# COQ7 5-demethoxyubiquinone hydroxylase, mitochondrial, Macaca fascicularis

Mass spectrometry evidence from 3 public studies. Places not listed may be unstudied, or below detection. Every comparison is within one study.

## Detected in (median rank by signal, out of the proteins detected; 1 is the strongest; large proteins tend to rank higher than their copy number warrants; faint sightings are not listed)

- liver	no. 2300 of 4300 (1 study)
- spinal cord	no. 3500 of 5200 (1 study)
- cerebral cortex	no. 3600 of 5300 (1 study)

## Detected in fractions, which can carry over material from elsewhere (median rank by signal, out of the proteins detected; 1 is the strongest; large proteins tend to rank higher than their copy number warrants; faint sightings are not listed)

- cerebral cortex, synaptosomes	no. 1400 of 7900 (1 study)